**ABAT, 4-aminobutyrate aminotransferase, mitochondrial in Bos taurus**

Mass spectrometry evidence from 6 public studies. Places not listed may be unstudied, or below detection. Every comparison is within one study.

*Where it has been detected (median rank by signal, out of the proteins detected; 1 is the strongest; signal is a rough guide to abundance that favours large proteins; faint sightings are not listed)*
kidney  no. 570 of 5200 (1 study)
arcuate nucleus  no. 630 of 4300 (1 study)
cerebral cortex  no. 350 of 1200 (1 study)
submandibular gland  no. 970 of 3100 (1 study)
anterior pituitary  no. 1300 of 3800 (1 study)

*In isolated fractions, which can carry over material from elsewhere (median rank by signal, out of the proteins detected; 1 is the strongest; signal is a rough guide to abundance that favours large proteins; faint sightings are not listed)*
rod outer segments, membranes  no. 590 of 2900 (1 study)